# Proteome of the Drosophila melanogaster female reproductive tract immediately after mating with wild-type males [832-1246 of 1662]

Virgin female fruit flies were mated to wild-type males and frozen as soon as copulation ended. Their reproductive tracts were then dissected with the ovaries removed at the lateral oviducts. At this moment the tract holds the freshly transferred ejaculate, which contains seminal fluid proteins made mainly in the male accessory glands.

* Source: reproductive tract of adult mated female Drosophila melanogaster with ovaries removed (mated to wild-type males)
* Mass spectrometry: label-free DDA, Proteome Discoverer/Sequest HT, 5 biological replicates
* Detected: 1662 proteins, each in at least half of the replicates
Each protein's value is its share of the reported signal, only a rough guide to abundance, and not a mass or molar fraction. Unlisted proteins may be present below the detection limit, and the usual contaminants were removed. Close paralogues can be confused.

| gene | protein | share (ppm) |
| --- | --- | --- |
| CG41128 | MICOS complex subunit MIC10 | 58 |
| CG14608 | Thawb | 57 |
| Vps13 | Intermembrane lipid transfer protein Vps13 | 57 |
| CG10396 | Cytochrome c oxidase subunit 4-like, isoform B | 57 |
| CG1988 | Male-specific transcript 84B, isoform C | 57 |
| CG44085 | Uncharacterized protein, isoform G | 57 |
| Tsp42Ee | Tetraspanin | 57 |
| nebu | HL01062p | 57 |
| deltaCOP | Coatomer subunit delta | 56 |
| bgm | Bubblegum, isoform C | 56 |
| msk | D-Importin 7/RanBP7 | 55 |
| CG43101-RA | MIP29410p1 | 55 |
| CG18135 | Uncharacterized protein, isoform C | 55 |
| Dmel\CG5597 | GH04238p | 55 |
| CG42688-RA | MIP29201p | 55 |
| drk | Growth factor receptor-bound protein 2 | 55 |
| Nat1 | N(Alpha)-acetyltransferase 15/16, isoform A | 55 |
| Arp1 | Actin-related protein 1 | 55 |
| crim | UPAR/Ly6 domain-containing protein crim | 55 |
| CG15641 | Uncharacterized protein | 54 |
| eIF2alpha | Eukaryotic translation initiation factor 2 subunit 1 | 54 |
| CG4302 | UDP-glucuronosyltransferase | 54 |
| CG5267 | TIL domain-containing protein | 54 |
| Fkbp39 | 39 kDa FK506-binding nuclear protein | 54 |
| gho | Secretory 24CD, isoform C | 54 |
| CG11752 | Complex I-9kD | 54 |
| gom | AT01821p | 53 |
| Cnx99A | Calnexin 99A, isoform A | 53 |
| CG8086 | Uncharacterized protein, isoform G | 53 |
| ens | Ensconsin, isoform J | 53 |
| hoe1 | BcDNA.GH02636 | 53 |
| mod | DNA-binding protein modulo | 52 |
| TppII | Tripeptidyl-peptidase 2 | 52 |
| Prosbeta6 | Proteasome subunit beta type-1 | 52 |
| Pcp | Pupal cuticle protein | 52 |
| Cdc42 | Cdc42, isoform C | 51 |
| CG5525 | T-complex protein 1 subunit delta | 51 |
| Sply | Sphingosine-1-phosphate lyase | 51 |
| Irp-1B | Citrate hydro-lyase | 51 |
| CG43111 | Seminal fluid protein | 51 |
| eIF4G | Eukaryotic translation initiation factor 4G1, isoform B | 50 |
| CG10550 | Uncharacterized protein, isoform B | 50 |
| nahoda | GH04942p | 50 |
| Dmel\CG17349 | GH16267p | 50 |
| CanA-14F | Serine/threonine-protein phosphatase 2B catalytic subunit 3 | 50 |
| eIF3i | Eukaryotic translation initiation factor 3 subunit I | 50 |
| CG44198 | Uncharacterized protein | 49 |
| Mfe2 | Peroxisomal multifunctional enzyme type 2 | 49 |
| CG34205 | Cuticle protein 16.5-like | 49 |
| BcDNA:RE33866 | ATP synthase F1 subunit epsilon | 49 |
| Pgd | 6-phosphogluconate dehydrogenase, decarboxylating | 49 |
| Nuak | FI03914p | 49 |
| Rap1 | Ras-related protein Rap1 | 48 |
| Fkbp12 | Peptidyl-prolyl cis-trans isomerase Fkbp12 | 48 |
| GluProRS | Bifunctional glutamate/proline--tRNA ligase | 48 |
| BcDNA:RE26528 | RE26528p | 48 |
| ps | RNA-binding protein Pasilla | 48 |
| Dmel\CG8507 | LD29322p | 48 |
| CD98hc | CD98 heavy chain, isoform G | 48 |
| Dmel\CG12519 | GEO09638p1 | 48 |
| Ant2 | ADP/ATP translocase | 48 |
| Spn28Da | Serpin 28Da | 48 |
| CG8258 | CCT-theta | 47 |
| CRMP | Collapsin response mediator protein | 47 |
| AIF | Apoptosis inducing factor, isoform C | 47 |
| Cct5 | Chaperonin containing TCP1 subunit 5, isoform B | 47 |
| CG3164 | Uncharacterized protein, isoform B | 47 |
| Aats-ile | Isoleucyl-tRNA synthetase | 47 |
| Listericin | FI09243p | 47 |
| Idgf3 | Imaginal disc growth factor 3, isoform D | 46 |
| RIC-3 | RIC3 acetylcholine receptor chaperone, isoform N | 46 |
| Rala | small monomeric GTPase | 46 |
| p24-2 | LP01981p | 45 |
| CG45012 | Kazal-like domain-containing protein | 45 |
| eEF1delta | Probable elongation factor 1-delta | 45 |
| Arf1 | ADP-ribosylation factor 1 | 45 |
| Pros35 | Proteasome subunit alpha type | 45 |
| pst | GH06117p | 45 |
| Rop | Protein ROP | 45 |
| cpa | F-actin-capping protein subunit alpha | 45 |
| cold | UPAR/Ly6 domain-containing protein cold | 44 |
| whd | Carnitine O-palmitoyltransferase | 44 |
| Paics | Bifunctional phosphoribosylaminoimidazole carboxylase/phosphoribosylaminoimidazole succinocarboxamide synthetase | 44 |
| CG34439 | Complex I-MWFE | 44 |
| betaCOP | Coatomer subunit beta | 44 |
| CG18512 | RE02049p | 44 |
| Obp22a | Odorant binding protein b | 43 |
| S-Lap4 | Cytosol aminopeptidase | 43 |
| COX6AL2 | Cytochrome c oxidase subunit 6A-like 2, isoform B | 43 |
| yellow-b | Protein yellow | 43 |
| CAH1 | Carbonic anhydrase | 43 |
| eIF3-S8 | Eukaryotic translation initiation factor 3 subunit C | 42 |
| Rpn11 | 26S proteasome non-ATPase regulatory subunit 14 | 42 |
| Sfp33A1 | Seminal fluid protein 33A1 | 42 |
| Ak1 | Adenylate kinase 1 | 42 |
| CG30371 | Uncharacterized protein | 42 |
| Tcp-1eta | T-complex protein 1 subunit eta | 42 |
| Tbp-1 | 26S proteasome regulatory complex subunit p50 | 42 |
| Rab7 | Ras-related protein Rab7 | 41 |
| Dp1 | Dodeca-satellite-binding protein 1, isoform A | 41 |
| CG32444 | Aldose 1-epimerase | 41 |
| Prosbeta1 | Proteasome subunit beta | 40 |
| Bacc | Bacchus | 40 |
| Ras85D | Ras-like protein 1 | 40 |
| Tret1 | Trehalose transporter 1 | 40 |
| Hex-A | Phosphotransferase | 40 |
| p24-1 | P24-related-1, isoform A | 40 |
| CG2930 | Oligopeptide transporter 1 | 40 |
| bel | ATP-dependent RNA helicase bel | 40 |
| eIF3a | Eukaryotic translation initiation factor 3 subunit A | 40 |
| ARY | Aldehyde reductase Y, isoform D | 40 |
| Coprox | Coproporphyrinogen oxidase | 39 |
| SP1029 | Aminopeptidase | 39 |
| CG6459 | CG6459 protein | 39 |
| CG7069 | Pyruvate kinase | 39 |
| Dmel\CG8839 | LD05247p | 39 |
| Rm62 | RNA helicase | 39 |
| Tim9a | Mitochondrial import inner membrane translocase subunit | 38 |
| CG8979 | Proteasome inhibitor 31 kDa, isoform D | 38 |
| Dmel\CG17111 | FI17836p1 | 38 |
| beta'COP | Coatomer subunit beta' | 38 |
| CG4893 | Ringmaker, isoform B | 38 |
| sec23 | Protein transport protein SEC23 | 38 |
| CaBP1 | Protein disulfide-isomerase A6 homolog | 38 |
| Ms | Dromyosuppressin | 37 |
| B52 | Serine-arginine protein 55 | 37 |
| Acp26Ab | Accessory gland protein 26Ab, isoform C | 37 |
| Dmel\CG1105 | LD44267p | 37 |
| pyd3 | Beta-alanine synthase | 37 |
| Cys | Cystatin-like protein | 37 |
| DCTN1-p150 | Dynactin subunit 1 | 36 |
| Acbp2 | Acyl-CoA-binding protein homolog | 36 |
| CG3364 | GH17623p | 36 |
| FeCh | Ferrochelatase, mitochondrial | 36 |
| Tktl | transketolase | 36 |
| Phm | Peptidylglycine alpha-hydroxylating monooxygenase | 36 |
| pain | Transient receptor potential cation channel protein painless | 36 |
| CG33470 | Immune-induced peptides | 35 |
| ran | GTP-binding nuclear protein | 35 |
| sqd | Squid, isoform E | 35 |
| CG14528 | Neprilysin-like 18 | 35 |
| Hsdl2 | Hydroxysteroid dehydrogenase-like protein 2 | 35 |
| CG14481 | GEO02631p1 | 35 |
| Prx1 | thioredoxin-dependent peroxiredoxin | 35 |
| CG4286 | Uncharacterized protein | 35 |
| Kr-h2 | Kruppel homolog 2, isoform C | 35 |
| ALiX | ALG-2 interacting protein X | 34 |
| CG42562 | Uncharacterized protein | 34 |
| Dip-B | Dipeptidase B, isoform A | 34 |
| CG43350 | Uncharacterized protein, isoform A | 34 |
| CG4019 | Entomoglyceroporin 4, isoform A | 34 |
| gammaCop | Coatomer subunit gamma | 34 |
| CG17896 | Probable methylmalonate-semialdehyde/malonate-semialdehyde dehydrogenase [acylating], mitochondrial | 34 |
| Act5C | Actin-5C | 33 |
| fabp | Fatty acid binding protein, isoform B | 33 |
| cora | Protein 4.1 homolog | 33 |
| CG5265 | Carn_acyltransf domain-containing protein | 33 |
| CG32833 | Peptidase S1 domain-containing protein | 33 |
| for | cGMP-dependent protein kinase, isozyme 2 forms cD4/T1/T3A/T3B | 33 |
| Dmel\CG6409 | GH07049p | 33 |
| Prosbeta3 | Proteasome subunit beta type-3 | 33 |
| eIF3g1 | Eukaryotic translation initiation factor 3 subunit G-1 | 33 |
| mia | Meiosis I arrest, isoform A | 33 |
| CG43254 | Uncharacterized protein, isoform A | 33 |
| CG31548 | Ketoreductase domain-containing protein | 32 |
| Gyk | Glycerol kinase | 32 |
| Mvl | Malvolio, isoform G | 32 |
| Dhod | Dihydroorotate dehydrogenase (quinone), mitochondrial | 32 |
| Gs1 | Glutamine synthetase | 32 |
| Inx3 | Innexin inx3 | 31 |
| Rsph4a | GH13165p | 31 |
| CG9168 | DUF229 domain containing protein | 31 |
| CG9961 | Phosphoglycerate kinase | 31 |
| spidey | RH59310p | 31 |
| Dmel\CG9577 | Delta(3,5)-Delta(2,4)-dienoyl-CoA isomerase, mitochondrial | 31 |
| Hexo2 | Beta-N-acetylhexosaminidase | 31 |
| Vps4 | Vesicle-fusing ATPase | 30 |
| CG8446-RE | FI15274p1 | 30 |
| CG1371 | Nodal modulator 3 | 30 |
| CG43255 | Uncharacterized protein | 30 |
| CG17549 | Uncharacterized protein, isoform B | 30 |
| CG10202 | Phosphoglucomutase 2b | 30 |
| Dmel\CG30324 | GEO11848p1 | 30 |
| CG8331 | Receptor expression-enhancing protein | 30 |
| Nap1 | LD21576p | 29 |
| D1 | D1 chromosomal protein, isoform C | 29 |
| wdp | Protein windpipe | 29 |
| CG1532 | Glyoxalase domain-containing protein 4 | 29 |
| CG31920 | Uncharacterized protein, isoform B | 29 |
| janB | Sex-regulated protein janus-B | 29 |
| AhcyL1 | Adenosylhomocysteinase-like 1 | 29 |
| CG30486 | SCP domain-containing protein | 29 |
| Synd | LD46328p | 29 |
| sqh | CG3595 | 29 |
| Sfxn2 | Sideroflexin-2 | 29 |
| Ggamma1 | Guanine nucleotide-binding protein subunit gamma-1 | 29 |
| Eb1 | Eb1, isoform E | 29 |
| CG9416-PA | FXNA-like protease | 29 |
| Rpn8 | 26S proteasome non-ATPase regulatory subunit 7 | 29 |
| CG10651 | Uncharacterized protein, isoform A | 28 |
| Pglym87 | Phosphoglycerate mutase | 28 |
| nis | LP24076p | 28 |
| CG17376 | Uncharacterized protein, isoform A | 28 |
| Dmel\CG1213 | GH17672p | 28 |
| CG18335 | CIMIP2 protein CG18335 | 28 |
| uex | Unextended protein | 27 |
| zetaCOP | Coatomer subunit zeta | 27 |
| cpb | F-actin-capping protein subunit beta | 27 |
| CG2107 | Carnitine palmitoyltransferase 2 | 27 |
| eIF-4E | eIF-4F 25 kDa subunit | 27 |
| Txl | AT08565p | 27 |
| Dmel\CG13044 | LP19160p | 27 |
| Dmel\CG3581 | AT12577p | 27 |
| Semp1 | Seminal metalloprotease 1 | 27 |
| Dmel\CG10237 | MIP27352p | 27 |
| CG42818 | Uncharacterized protein | 26 |
| CG8349 | CMP/dCMP-type deaminase domain-containing protein | 26 |
| CG43123 | Uncharacterized protein | 26 |
| RpS24 | 40S ribosomal protein S24 | 26 |
| CG9990 | Snustorr, isoform A | 26 |
| CG13349 | Regulatory particle non-ATPase 13, isoform G | 26 |
| CT41369 | IP12247p | 26 |
| UK114 | RutC family protein UK114 | 25 |
| Tsp96F | Tetraspanin | 25 |
| Myo31DF | Unconventional myosin ID | 25 |
| how | Protein held out wings | 25 |
| ScpX | Non-specific lipid-transfer protein | 25 |
| CG5254 | Mitochondrial 2-oxodicarboxylate carrier | 25 |
| CG1440 | Bleomycin hydrolase | 25 |
| hebe | GH10642p | 25 |
| CG33791 | 2-oxoglutarate dehydrogenase, mitochondrial | 25 |
| Cyp6a21 | Probable cytochrome P450 6a21 | 25 |
| CtBP | C-terminal binding protein, isoform F | 25 |
| koi | Klaroid protein | 25 |
| Dmel\CG5001 | FI02090p | 25 |
| CG11857 | Uncharacterized protein, isoform C | 25 |
| CkIIalpha | Casein kinase IIalpha, isoform C | 25 |
| mts | Serine/threonine-protein phosphatase | 25 |
| Dnali1 | Putative inner dynein arm light chain, axonemal | 24 |
| CG6140 | Fumarate hydratase | 24 |
| Neb-cGP | Neb-cGP, isoform A | 24 |
| CG17331 | Proteasome subunit beta | 24 |
| glob1 | GEO09476p1 | 24 |
| elm | Ethanol sensitive with low memory, isoform A | 24 |
| CG11779 | Mitochondrial import inner membrane translocase subunit TIM44 | 24 |
| Grx1 | Glutaredoxin-2, mitochondrial | 24 |
| Dmel\CG13220 | GEO09659p1 | 24 |
| CG10587 | Uncharacterized protein, isoform D | 24 |
| nop5 | Nucleolar protein 58 | 24 |
| Prat2 | Amidophosphoribosyltransferase | 24 |
| Ubqn | Ubiquilin-like protein | 23 |
| eIF2beta | Eukaryotic translation initiation factor 2 subunit 2 | 23 |
| Dmel\CG6028 | GH23390p | 23 |
| CG8526 | Asparaginase | 23 |
| Dic1 | BcDNA.GH02431 | 23 |
| GCS2alpha | Glucosidase II subunit alpha | 23 |
| NimB2 | HL01444p | 23 |
| EG:100G7.6 | GH07242p | 23 |
| Eaat1 | Excitatory amino acid transporter 1, isoform F | 23 |
| CG34132 | Mitochondrial import inner membrane translocase subunit | 23 |
| bnb | Protein bangles and beads | 23 |
| Rab5 | Ras-related protein Rab5 | 23 |
| Klc | Kinesin light chain | 23 |
| Dmel\CG14275 | GEO08095p1 | 23 |
| PHGPx | Glutathione peroxidase | 22 |
| Cpr92A | Cuticular protein 92A | 22 |
| Gdi | Rab GDP dissociation inhibitor | 22 |
| Cyp6g1 | CYP6G1 | 22 |
| CG5793 | oxaloacetate tautomerase | 22 |
| CG6767 | Ribose-phosphate diphosphokinase | 22 |
| ics | Icarus, isoform A | 22 |
| CG14526 | Neprilysin-like 21 | 22 |
| Dmel\CG7910 | AT07710p | 22 |
| Pykl4 | AT14039p | 22 |
| Marc | FI02892p | 22 |
| CG5508 | Minotaur, isoform B | 22 |
| Ctl1 | Choline transporter-like 1 | 22 |
| Spase25 | Signal peptidase complex subunit 2 | 21 |
| Hex-C | Phosphotransferase | 21 |
| Dmel\CG34325 | MIP06432p1 | 21 |
| CG5556 | Uncharacterized protein, isoform A | 21 |
| 1A3 | RE43539p | 21 |
| cib | Ciboulot, isoform A | 21 |
| nyo | FI18240p1 | 21 |
| Mst84Dd | Male-specific sperm protein Mst84Dd | 21 |
| Dmel\CG10413 | Solute carrier family 12 member 9 | 21 |
| Jheh2 | Epoxide hydrolase | 21 |
| Hel25E | ATP-dependent RNA helicase WM6 | 21 |
| CG32549 | 5' nucleotidase B, isoform G | 21 |
| Prosbeta2 | Proteasome subunit beta | 21 |
| Taldo | Probable transaldolase | 21 |
| sec31 | Secretory 31, isoform A | 21 |
| CG8306 | Putative fatty acyl-CoA reductase CG8306 | 21 |
| Sod3 | Extracellular superoxide dismutase [Cu-Zn] | 21 |
| CG9966 | IP13478p | 20 |
| Sh3beta | Sh3beta, isoform C | 20 |
| Sec63 | RE14391p | 20 |
| BEST:GH25016 | RE42475p | 20 |
| Rpn3 | Regulatory particle non-ATPase 3, isoform B | 20 |
| Dmel\CG9512 | GH11762p | 20 |
| Acp32CD | Accessory gland protein Acp32CD | 20 |
| CG11073 | Flapper, isoform A | 20 |
| Dmel\CG11635 | LP02810p | 20 |
| CG17323 | UDP-glucuronosyltransferase | 20 |
| galectin | Galectin | 20 |
| Pif1B | FI03639p | 20 |
| CG10103 | IST1 homolog | 20 |
| CG17374 | 3-hydroxyacyl-[acyl-carrier-protein] dehydratase | 19 |
| shv | DnaJ homolog shv | 19 |
| CG11600 | Lipase | 19 |
| Sip1 | GH04176p | 19 |
| Dmel\CG31313 | GEO08217p1 | 19 |
| CG31115 | Purine nucleoside phosphorylase | 19 |
| jar | Jaguar, isoform L | 19 |
| Rpn10 | 26S proteasome non-ATPase regulatory subunit 4 | 19 |
| Arp3 | Actin-related protein 3 | 19 |
| atl | Atlastin | 18 |
| Arc42 | Short-chain specific acyl-CoA dehydrogenase, mitochondrial | 18 |
| Acp76A | Accessory gland protein Acp76A | 18 |
| CG14812 | Late endosomal/lysosomal adaptor and MAPK and MTOR activator 5 | 18 |
| CG17839 | Uncharacterized protein, isoform B | 18 |
| CG10470 | Calcium load-activated calcium channel | 18 |
| Elongin-B | Elongin B | 18 |
| CG43392 | Uncharacterized protein | 18 |
| Apt1 | palmitoyl-protein hydrolase | 17 |
| anon-EST:Posey161 | GEO07179p1 | 17 |
| Dmel\CG32026 | Probable isocitrate dehydrogenase [NAD] subunit alpha, mitochondrial | 17 |
| Hsp68 | Heat shock protein 68 | 17 |
| Ccdc56 | Cytochrome c oxidase assembly factor 3, mitochondrial | 17 |
| CG32521 | Membrane-bound notch regulator, isoform I | 17 |
| Cpr100A | Cuticular protein 100A | 17 |
| twr | Signal peptidase complex catalytic subunit SEC11 | 17 |
| Kdsr | 3-dehydrosphinganine reductase | 17 |
| Akap200 | A kinase anchor protein 200, isoform D | 17 |
| CG4729 | 1-Acylglycerol-3-phosphate O-acyltransferase 3, isoform A | 17 |
| Karybeta3 | FI07923p | 17 |
| Dmel\CG1324 | GH11587p | 17 |
| CG5355 | Post-proline cleaving enzyme | 17 |
| Dmel\CG5080 | LD34147p | 17 |
| Rbp1-like | RE47308p | 17 |
| CG9391 | Inositol-1-monophosphatase | 17 |
| bsf | Bicoid stability factor | 16 |
| lig | Lingerer, isoform H | 16 |
| Npc2g | Niemann-Pick type C-2g, isoform A | 16 |
| Act79B | Actin, larval muscle | 16 |
| CG18347 | Glutamate carrier 1, isoform A | 16 |
| Dm_3R:88623 | FI16806p1 | 16 |
| sinu | Sinuous | 16 |
| P58IPK | LD25575p | 16 |
| tral | Trailer hitch, isoform D | 16 |
| Lamp1 | Lysosome-associated membrane glycoprotein 5 | 16 |
| Dmel\CG14397 | FI16804p1 | 16 |
| CG10730 | Uncharacterized protein | 16 |
| CG2964 | Pyruvate kinase | 16 |
| Inos | Inositol-3-phosphate synthase | 16 |
| frac | FI18763p1 | 16 |
| Pu | GTP cyclohydrolase 1 | 16 |
| BEST:LD29996 | GH21273p | 15 |
| nec | GH10112p | 15 |
| Dlic | Dynein light intermediate chain | 15 |
| SrpRalpha | Signal recognition particle receptor subunit alpha homolog | 15 |
| papi | Tudor and KH domain-containing protein homolog | 15 |
| Tsp42Ea | Tetraspanin | 15 |
| Nup358 | E3 SUMO-protein ligase RanBP2 | 15 |
| Fdh | Alcohol dehydrogenase class-3 | 15 |
| Spn28Db | Serpin 28Db | 15 |
| Bfc | Transcriptional cofactor Bfc | 15 |
| sturkopf | Lipid droplet-associated hydrolase | 15 |
| Acsf2 | Medium-chain acyl-CoA ligase ACSF2, mitochondrial | 15 |
| Dmel\CG4598 | Enoyl-CoA delta isomerase 1, mitochondrial | 15 |
| CG15515 | Uncharacterized protein | 15 |
| eIF3h | Eukaryotic translation initiation factor 3 subunit H | 15 |
| eIF3e | Eukaryotic translation initiation factor 3 subunit E | 14 |
| CG9510 | Argininosuccinate lyase, isoform B | 14 |
| Act42A | Actin-42A | 14 |
| CG32626 | AMP deaminase | 14 |
| cindr | CIN85 and CD2AP related, isoform E | 14 |
| SF2 | LD40489p | 14 |
| Tsp42Ed | Tetraspanin | 14 |
| opa1-like | Dynamin-like 120 kDa protein, form S1 | 14 |
| Srp68 | Signal recognition particle subunit SRP68 | 14 |
| path | Proton-coupled amino acid transporter-like protein pathetic | 14 |
| Lmpt | Limpet, isoform N | 14 |
| Ccp84Ad | Ccp84Ad | 14 |
| bou | UPAR/Ly6 domain-containing protein bou | 14 |
| CG18624 | Complex I-MNLL | 14 |
| Agxt | Alanine--glyoxylate aminotransferase | 14 |
| CG34120 | Lipid droplet defective, isoform C | 14 |
| aru | Arouser, isoform C | 14 |
| CG6776 | Glutathione S transferase O3 | 13 |
| Pka-R1 | Protein kinase, cAMP-dependent, regulatory subunit type 1, isoform Z | 13 |
| CtsF | Cathepsin F | 13 |
| Prosbeta5 | Proteasome subunit beta | 13 |
| scrib | Scribble, isoform N | 13 |
| AcCoAS | Acetyl-coenzyme A synthetase | 13 |
| EMC8-9 | ER membrane protein complex subunit 8/9 homolog | 13 |
| Obp56a | General odorant-binding protein 56a | 13 |
| CG34299 | Uncharacterized protein, isoform A | 13 |
| Rpn7 | 26S proteasome non-ATPase regulatory subunit 6 | 13 |
| Dmel\CG3609 | Trans-1,2-dihydrobenzene-1,2-diol dehydrogenase | 13 |
| CG10097 | Fatty acyl-CoA reductase | 13 |
| udt | LD32918p | 13 |
| CG3678 | ER membrane protein complex subunit 2B, isoform A | 13 |
| Mpc1 | Mitochondrial pyruvate carrier 1 | 13 |
| CG9389 | Inositol-phosphate phosphatase | 13 |
| Dmel\CG30278 | FI08015p | 13 |
| Cand1 | Cullin-associated and neddylation-dissociated 1, isoform B | 13 |
| gudu | Armadillo repeat-containing protein gudu | 13 |
| CG43056 | Uncharacterized protein | 13 |
| CG7675 | Uncharacterized protein, isoform B | 12 |
| Jhbp14 | BcDNA.GH05536 | 12 |
| S-Lap1 | Cytosol aminopeptidase | 12 |
| Tango1 | Transport and Golgi organization protein 1 | 12 |
| Dmel\CG8993 | GEO01508p1 | 12 |
| Vha68-1 | H(+)-transporting two-sector ATPase | 12 |